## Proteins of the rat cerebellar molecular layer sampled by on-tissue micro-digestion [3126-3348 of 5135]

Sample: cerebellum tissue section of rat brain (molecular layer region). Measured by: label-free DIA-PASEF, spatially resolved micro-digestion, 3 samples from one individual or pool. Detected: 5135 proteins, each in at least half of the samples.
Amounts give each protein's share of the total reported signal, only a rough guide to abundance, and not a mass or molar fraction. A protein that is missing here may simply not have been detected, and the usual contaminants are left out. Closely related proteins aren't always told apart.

3126. Vps25, Vacuolar protein-sorting-associated protein 25 [P0C0A1]	20 ppm
3127. Bend6, BEN domain containing 6 [A0A0G2K8T8]	20 ppm
3128. Carm1, Histone-arginine methyltransferase CARM1 [Q4AE70]	20 ppm
3129. Acaa1b/Acaa1a, 3-ketoacyl-CoA thiolase B, peroxisomal [P07871]	20 ppm
3130. Pptc7, Protein phosphatase [A6J1A7]	20 ppm
3131. Epm2a, Laforin [Q91XQ2]	20 ppm
3132. Chgb, Secretogranin-1 [O35314]	20 ppm
3133. Poglut1, Protein O-glucosyltransferase 1 [G3V9D0]	20 ppm
3134. Tab1, TGF-beta activated kinase 1/MAP3K7 binding protein 1 [A0A0U1RRU5]	19 ppm
3135. Pdcl, Phosducin-like protein [Q63737]	19 ppm
3136. Rp1, Oxygen-regulated protein 1 [D4ABP8]	19 ppm
3137. Baz1b, Tyrosine-protein kinase BAZ1B [A0A8I6ALC2]	19 ppm
3138. Fibp, FGF1 intracellular binding protein [A0A8I5Y9V2]	19 ppm
3139. Nt5c1a, 5'-nucleotidase, cytosolic IA (Predicted) [A6IS21]	19 ppm
3140. Ccdc120, Similar to JM11 protein (Predicted) [A6KP84]	19 ppm
3141. Ncs1, Neuronal calcium sensor 1 [P62168]	19 ppm
3142. Xrcc5, X-ray repair cross-complementing protein 5 [A6KFI3]	19 ppm
3143. Hpx, Hemopexin [P20059]	19 ppm
3144. Adam22, ADAM metallopeptidase domain 22 [F1M542]	19 ppm
3145. Tp53rka, non-specific serine/threonine protein kinase [A6JXF6]	19 ppm
3146. Parp14, Poly [ADP-ribose] polymerase [F1LZ05]	19 ppm
3147. Pgm5, Phosphoglucomutase-like protein 5 [D3ZVR9]	19 ppm
3148. Mrpl45, Large ribosomal subunit protein mL45 [A6HIJ8]	19 ppm
3149. Dis3, Exosome complex exonuclease RRP44 [A6HU57]	19 ppm
3150. Faf1, FAS-associated factor 1 [Q924K2]	19 ppm
3151. Acox1, Peroxisomal acyl-coenzyme A oxidase 1 [P07872]	19 ppm
3152. Dnajc5, DnaJ homolog subfamily C member 5 [P60905]	19 ppm
3153. Vti1a, Vesicle transport through interaction with t-SNAREs homolog 1A [Q9JI51]	19 ppm
3154. Ecsit, Evolutionarily conserved signaling intermediate in Toll pathway, mitochondrial [Q5XIC2]	19 ppm
3155. Nr3c1, Glucocorticoid receptor [P06536]	19 ppm
3156. Gatc, Glutamyl-tRNA(Gln) amidotransferase subunit C, mitochondrial [D3ZY68]	19 ppm
3157. Anks1a, Ankyrin repeat and sterile alpha motif domain containing 1A [A0A0G2K2G7]	19 ppm
3158. Vps39, VPS39 subunit of HOPS complex [A0A8I6A3C4]	19 ppm
3159. Kcnj3, G protein-activated inward rectifier potassium channel 1 [P63251]	19 ppm
3160. Lpp, Lipoma-preferred partner homolog [Q5XI07]	19 ppm
3161. Arfgef3, ARFGEF family member 3 [A0A8I5ZMK5]	19 ppm
3162. Nanp, N-acylneuraminate-9-phosphatase [Q5M969]	19 ppm
3163. Hcn4, Potassium/sodium hyperpolarization-activated cyclic nucleotide-gated channel 4 [Q9JKA7]	19 ppm
3164. Rab30, Ras-related protein Rab-30 [A6I665]	19 ppm
3165. Crbn, Protein cereblon [Q56AP7]	19 ppm
3166. Phldb1, Pleckstrin homology-like domain family B member 1 [Q63312]	19 ppm
3167. Ndufa11, NADH dehydrogenase [ubiquinone] 1 alpha subcomplex subunit 11 [Q80W89]	19 ppm
3168. Mrps11, Small ribosomal subunit protein uS11m [A6JC26]	19 ppm
3169. Sf3b5, Splicing factor 3B subunit 5 [A6JP52]	19 ppm
3170. Birc6, Dual E2 ubiquitin-conjugating enzyme/E3 ubiquitin-protein ligase BIRC6 [A0A0G2JZ53]	19 ppm
3171. Scarb2, Lysosome membrane protein 2 [P27615]	19 ppm
3172. Wdr41, WD repeat-containing protein 41 [B2RYI7]	19 ppm
3173. Nemf, Ribosome quality control complex subunit NEMF [A0A8I6A2E1]	19 ppm
3174. Clic1, Chloride intracellular channel protein 1 [Q6MG61]	19 ppm
3175. Ubac1, Ubiquitin-associated domain-containing protein 1 [Q5XIR9]	19 ppm
3176. Vps18, Vacuolar protein sorting-associated protein 18 homolog [B5DFJ4]	19 ppm
3177. Pdcd4, Programmed cell death protein 4 [Q9JID1]	19 ppm
3178. Tk2, Thymidine kinase 2, mitochondrial [A6JXX0]	19 ppm
3179. Nubpl, NUBP iron-sulfur cluster assembly factor like [A0A8I6ARC8]	19 ppm
3180. Sec62, Translocation protein SEC62 [A0A8I6A8V9]	19 ppm
3181. Gldc [A0A0G2JUZ5]	19 ppm
3182. Abca2, ATP-binding cassette sub-family A member 2 [Q9ESR9]	19 ppm
3183. Ehbp1, EH domain binding protein 1 [A0A8I5ZKB4]	19 ppm
3184. Frmd5, FERM domain containing 5 [A0A8I6B053]	19 ppm
3185. Pkig, cAMP-dependent protein kinase inhibitor [A6JX43]	19 ppm
3186. Evi5l, Ecotropic viral integration site 5-like [A0A0G2K1A4]	19 ppm
3187. Fntb, Protein farnesyltransferase subunit beta [Q02293]	19 ppm
3188. Sfr1, Swi5-dependent recombination DNA repair protein 1 homolog [Q6TXG9]	19 ppm
3189. Myl6bl1, Similar to Myosin light chain 1 slow a (Predicted) [A6KSE6]	19 ppm
3190. B3gat3, Beta-1,3-glucuronyltransferase 3 [A0A8I6AFX5]	19 ppm
3191. Msi2, RNA-binding protein Musashi homolog 2 [A0A8I6AQW7]	19 ppm
3192. Sez6l, Seizure related 6 homolog like [A0A8I5ZKI8]	19 ppm
3193. Amz2, Archaemetzincin-2 [Q400C7]	19 ppm
3194. Adprh, ADP-ribosylhydrolase ARH1 [Q02589]	19 ppm
3195. Rapgef1, Rap guanine nucleotide exchange factor 1 [A0A8I5ZRV1]	19 ppm
3196. Hbs1l, HBS1-like protein [Q6AXM7]	19 ppm
3197. Ptprn2, Receptor-type tyrosine-protein phosphatase N2 [Q63475]	19 ppm
3198. Unc119, Protein unc-119 homolog A [Q62885]	19 ppm
3199. Pcif1, mRNA (2'-O-methyladenosine-N(6)-)-methyltransferase [A0A8I5Y7T8]	19 ppm
3200. Gatm, Glycine amidinotransferase, mitochondrial [P50442]	19 ppm
3201. Ctsa, Carboxypeptidase [A0A8I6ARV9]	19 ppm
3202. Cript, Cysteine-rich PDZ-binding protein [Q792Q4]	19 ppm
3203. Galk2, N-acetylgalactosamine kinase [Q5XIG6]	19 ppm
3204. Slc9a6, Sodium/hydrogen exchanger 6 [D3ZJ86]	19 ppm
3205. Pikfyve, 1-phosphatidylinositol 3-phosphate 5-kinase [A0A8I5YBG1]	19 ppm
3206. Rgma, Repulsive guidance molecule BMP co-receptor a [A0A8I6ACJ0]	19 ppm
3207. Mtmr9, Myotubularin-related protein 9 [A6K6G4]	19 ppm
3208. Bola1, BolA-like protein 1 [A0A8I6AAH7]	19 ppm
3209. Dtymk, Thymidylate kinase [A6JR35]	19 ppm
3210. Gale, UDP-glucose 4-epimerase [P18645]	19 ppm
3211. Lrba, Lipopolysaccharide-responsive and beige-like anchor protein [A0A0G2JYR4]	19 ppm
3212. Rps12, Small ribosomal subunit protein eS12 [P63324]	19 ppm
3213. Ankrd17, Ankyrin repeat domain-containing protein 17 [A0A0G2JVW3]	19 ppm
3214. Katnb1, Katanin p80 WD40 repeat-containing subunit B1 [A0A0G2JX20]	19 ppm
3215. Washc5, WASH complex subunit 5 [F1M1B3]	19 ppm
3216. Rtf1, RNA polymerase-associated protein RTF1 homolog [A0A8I6AGX2]	19 ppm
3217. Iqsec2, IQ motif and Sec7 domain ArfGEF 2 [A0A8I6GKX8]	19 ppm
3218. Snrpd3, Small nuclear ribonucleoprotein D3 polypeptide [A0A8I5ZKE3]	18 ppm
3219. Qrsl1, Glutamyl-tRNA(Gln) amidotransferase subunit A, mitochondrial [Q5FWT5]	18 ppm
3220. Trappc10, Trafficking protein particle complex subunit 10 [F1MAQ4]	18 ppm
3221. Erap1, Endoplasmic reticulum aminopeptidase 1 [Q9JJ22]	18 ppm
3222. Rbm5, RNA-binding protein 5 [B2GV05]	18 ppm
3223. Neo1, Neogenin [P97603]	18 ppm
3224. Ntpcr, Nucleoside-triphosphatase, cancer-related [A0A8I6A3A7]	18 ppm
3225. Osbpl9, Oxysterol-binding protein [A0A8I5ZT38]	18 ppm
3226. Pogz, Pogo transposable element with ZNF domain [A6K2T0]	18 ppm
3227. Tex264, Testis expressed gene 264 homolog (Mouse), isoform CRA_a [A6I2U9]	18 ppm
3228. Pbxip1, Pre-B-cell leukemia transcription factor-interacting protein 1 [A2VD12]	18 ppm
3229. Ndufa5, NADH dehydrogenase [ubiquinone] 1 alpha subcomplex subunit 5 [Q63362]	18 ppm
3230. Ubr3, E3 ubiquitin-protein ligase [D4A7F0]	18 ppm
3231. Atg16l1, Autophagy-related protein 16-1 [A0A0G2K9U6]	18 ppm
3232. Dab1, Disabled homolog 1 [Q8CJH2]	18 ppm
3233. Prpf4, U4/U6 small nuclear ribonucleoprotein Prp4 [A6J7U4]	18 ppm
3234. Tbc1d22a, TBC1 domain family, member 22a [A0A8I5ZPV1]	18 ppm
3235. Cnr1, Cannabinoid receptor 1 [P20272]	18 ppm
3236. Smpdl3b, Acid sphingomyelinase-like phosphodiesterase [Q4V7D9]	18 ppm, found in 2 of 3
3237. Dnajc10, DnaJ homolog subfamily C member 10 [Q498R3]	18 ppm
3238. Ppp1r37, Protein phosphatase 1 regulatory subunit 37 [B2RYF1]	18 ppm
3239. Frs2, Fibroblast growth factor receptor substrate 2 [A0A8I6A9E6]	18 ppm
3240. Samd9l, Sterile alpha motif domain containing 9 like [A0A0G2JVT8]	18 ppm
3241. Sec61b, Protein transport protein Sec61 subunit beta [F7F271]	18 ppm
3242. Ndufaf7, Protein arginine methyltransferase NDUFAF7, mitochondrial [Q5XI79]	18 ppm
3243. Tmem100, Transmembrane protein 100 [Q569C0]	18 ppm
3244. Mydgf, Myeloid-derived growth factor [A0A8I5YC95]	18 ppm
3245. Entpd1, Ectonucleoside triphosphate diphosphohydrolase 1 [P97687]	18 ppm
3246. Thoc2, THO complex subunit 2 [A0A0G2K8V3]	18 ppm
3247. Rufy2, RUN and FYVE domain containing 2 [A0A8I5ZTG8]	18 ppm
3248. Atp13a1, Endoplasmic reticulum transmembrane helix translocase [A6KAB6]	18 ppm
3249. Enah, Protein enabled homolog [A0A8I5Y4S4]	18 ppm
3250. Mrpl1, Large ribosomal subunit protein uL1m [B5DER4]	18 ppm
3251. Opalin [A6JH73]	18 ppm
3252. Cope, Coatomer subunit epsilon [A0A8I5ZMP1]	18 ppm
3253. Smyd3, Histone-lysine N-methyltransferase SMYD3 [A6JGF2]	18 ppm
3254. Cdc23, Cell division cycle protein 23 homolog [A0A8I5ZTG0]	18 ppm
3255. Arhgef10, Rho guanine nucleotide exchange factor 10 [A0A8I6A0S7]	18 ppm
3256. Pds5b, Sister chromatid cohesion protein PDS5 homolog B [Q6TRW4]	18 ppm
3257. Acot1, Acyl-coenzyme A thioesterase 1 [O88267]	18 ppm, found in 2 of 3
3258. Dgki, Diacylglycerol kinase iota [F1MAB7]	18 ppm
3259. Fmn1, Similar to formin (Predicted), isoform CRA_a [A6HP62]	18 ppm
3260. Lman2, Lectin, mannose-binding 2 [A0A8I5ZUM0]	18 ppm
3261. Kifap3, Kinesin-associated protein 3 [A0A0G2K0P1]	18 ppm
3262. Cherp, Calcium homeostasis endoplasmic reticulum protein [A0A8I6A953]	18 ppm
3263. Txndc5, protein disulfide-isomerase [A0A8I6APN3]	18 ppm
3264. Phkg1, Phosphorylase b kinase gamma catalytic chain, skeletal muscle/heart isoform [P13286]	18 ppm
3265. Nectin1, Nectin-1 [A6J3U6]	18 ppm
3266. Nampt, Nicotinamide phosphoribosyltransferase [Q80Z29]	18 ppm
3267. Gabarap, Gamma-aminobutyric acid receptor-associated protein [P60517]	18 ppm
3268. Ube4b, Ubiquitin conjugation factor E4 [A0A8I6GAW9]	18 ppm
3269. Ncln, BOS complex subunit NCLN [Q5XIA1]	18 ppm
3270. Prnp, Major prion protein [P13852]	18 ppm
3271. Lclat1, Similar to lysocardiolipin acyltransferase isoform 1 (Predicted) [A6HA05]	18 ppm
3272. Gda, Guanine deaminase [Q9WTT6]	18 ppm
3273. Sema4d, Semaphorin-4D [A0A8I6G5Q1]	18 ppm
3274. Nbas, NBAS subunit of NRZ tethering complex [A0A8I6AM92]	18 ppm
3275. Slc4a3, Anion exchange protein 3 [P23348]	18 ppm
3276. Plcd1, 1-phosphatidylinositol 4,5-bisphosphate phosphodiesterase delta-1 [P10688]	18 ppm
3277. Alcam, CD166 antigen [O35112]	18 ppm
3278. Arl6, ADP-ribosylation factor-like protein 6 [A0A8I6ACB6]	18 ppm
3279. Dennd4b, DENN domain containing 4B [A0A8I6AH06]	18 ppm
3280. Nek9, Serine/threonine-protein kinase Nek9 [A0A8I6AQL7]	18 ppm
3281. Dpm1, Dolichol-phosphate mannosyltransferase subunit 1 [A0A8I6GKW5]	18 ppm
3282. C2cd5, C2 domain-containing protein 5 [A0A0G2K543]	18 ppm
3283. Psip1 [A0A8I6AK62]	18 ppm
3284. Clcn6, Chloride channel protein [A6IU39]	18 ppm
3285. Pitrm1, Presequence protease, mitochondrial [A0A0G2K6D5]	18 ppm
3286. Kcnj16, Inward rectifier potassium channel 16 [P52191]	18 ppm
3287. Prex2, Phosphatidylinositol 3,4,5-trisphosphate-dependent Rac exchanger 2 protein [A0A0G2KA11]	18 ppm
3288. Dock7, Dedicator of cytokinesis 7 [A0A0G2K3H2]	18 ppm
3289. Yme1l1, ATP-dependent zinc metalloprotease YME1L1 [Q925S8]	18 ppm
3290. Ssr1, Translocon-associated protein subunit alpha [Q7TPJ0]	18 ppm
3291. Snrk, SNF-related serine/threonine-protein kinase [Q63553]	17 ppm
3292. Gigyf2, GRB10 interacting GYF protein 2 [A0A8I5ZS67]	17 ppm
3293. Strada, STE20-related kinase adapter protein alpha [A0A8I6GKR2]	17 ppm
3294. Derl1, Derlin [A0A8I6AIT0]	17 ppm
3295. Hsd11b1, 11-beta-hydroxysteroid dehydrogenase 1 [P16232]	17 ppm
3296. Acad11, Acyl-CoA dehydrogenase family member 11 [B3DMA2]	17 ppm
3297. Stat2, Signal transducer and activator of transcription [Q5XI26]	17 ppm
3298. Paxx, PAXX, non-homologous end joining factor [A0A0G2QC22]	17 ppm
3299. Ankrd34a, Ankyrin repeat domain-containing protein 34A [Q5BJT1]	17 ppm
3300. Nup153, Nuclear pore complex protein Nup153 [P49791]	17 ppm
3301. Scoc, Short coiled-coil protein [Q5RJZ6]	17 ppm
3302. Ppp2r5c [A0A8I6AKJ3]	17 ppm
3303. Bnip3l, Bnip3l protein [Q66HQ4]	17 ppm
3304. Pcoln3_predicted, Procollagen (Type III) N-endopeptidase (Predicted), isoform CRA_a [A6IZW2]	17 ppm
3305. Nup54, Nuclear pore complex protein Nup54 [P70582]	17 ppm
3306. Naa25, N-alpha-acetyltransferase 25, NatB auxiliary subunit [Q6QI44]	17 ppm
3307. Crlf3, Cytokine receptor-like factor 3 [A0A8I6AEZ7]	17 ppm
3308. Adgrb3, Adhesion G protein-coupled receptor B3 [A6JJC3]	17 ppm
3309. Ap1s1, AP complex subunit sigma [A0A8I6ASY6]	17 ppm
3310. Lbr, Delta(14)-sterol reductase LBR [O08984]	17 ppm
3311. Epb42, Protein 4.2 [A6HPL9]	17 ppm
3312. Ubqln1, Ubiquilin-1 [Q9JJP9]	17 ppm
3313. Rps6ka4, Ribosomal protein S6 kinase [D3ZSB7]	17 ppm
3314. Nenf, Neudesin [Q6IUR5]	17 ppm
3315. Mtmr6, Phosphatidylinositol-3,5-bisphosphate 3-phosphatase MTMR6 [A0A0G2JXT6]	17 ppm
3316. Rps16, Small ribosomal subunit protein uS9 [P62250]	17 ppm
3317. Cnpy4, Canopy 4 homolog (Zebrafish) [B1WC84]	17 ppm
3318. Frrs1l, DOMON domain-containing protein FRRS1L [D3ZE85]	17 ppm
3319. Ddah1, N(G),N(G)-dimethylarginine dimethylaminohydrolase 1 [O08557]	17 ppm
3320. Mrps31, Small ribosomal subunit protein mS31 [B0BN56]	17 ppm
3321. Hectd1, E3 ubiquitin-protein ligase [A0A8I5ZNU0]	17 ppm
3322. Ciapin1, Anamorsin [Q5XID1]	17 ppm
3323. Synj2bp, Synaptojanin-2-binding protein [Q9WVJ4]	17 ppm
3324. Uqcc2, Ubiquinol-cytochrome-c reductase complex assembly factor 2 [B5DFN3]	17 ppm
3325. Tmem14c, Transmembrane protein 14C [B0BNJ9]	17 ppm
3326. Nagk, N-acetyl-D-glucosamine kinase [P81799]	17 ppm
3327. Inppl1, Phosphatidylinositol 3,4,5-trisphosphate 5-phosphatase 2 [Q9WVR3]	17 ppm
3328. Serpinb6a, Serpin B6 [A0A8I6ABJ3]	17 ppm
3329. Tbck, TBC1 domain containing kinase [A0A0G2K9Q0]	17 ppm
3330. Poldip2, DNA polymerase delta interacting protein 2 [A0A8I6A984]	17 ppm
3331. Plxna3, Plexin-A3 [D3ZPX4]	17 ppm
3332. Limk1, LIM domain kinase 1 [P53669]	17 ppm
3333. Rps19, Small ribosomal subunit protein eS19 [P17074]	17 ppm
3334. Tanc2, Protein TANC2 [F1LTE0]	17 ppm
3335. Kazn, Kazrin [Q5FWS6]	17 ppm
3336. C1qtnf4, Complement C1q tumor necrosis factor-related protein 4 [A0A8I6ACA8]	17 ppm
3337. Arhgef10l, Rho guanine nucleotide exchange factor 10-like protein [A0A8I5ZLV5]	17 ppm
3338. Gdpd1, Lysophospholipase D GDPD1 [Q0VGK4]	17 ppm
3339. Pfdn5, Prefoldin subunit 5 [B5DFN4]	17 ppm
3340. Bcas2, Pre-mRNA-splicing factor SPF27 [A6K3K8]	17 ppm
3341. Tmem237, Transmembrane protein 237 [A0A0G2K7G5]	17 ppm
3342. Slc7a8, Large neutral amino acids transporter small subunit 2 [Q9WVR6]	17 ppm
3343. Cpt1a, Carnitine O-palmitoyltransferase 1, liver isoform [P32198]	17 ppm
3344. Eps15, Epidermal growth factor receptor substrate 15 [A7BFV9]	17 ppm
3345. Naga, Alpha-N-acetylgalactosaminidase [Q66H12]	17 ppm
3346. Nup98, Nuclear pore complex protein Nup98-Nup96 [P49793]	17 ppm
3347. Mylk, Myosin light chain kinase, smooth muscle [A0A8I6A5J5]	17 ppm
3348. Snf8, Vacuolar-sorting protein SNF8 [Q5RK19]	17 ppm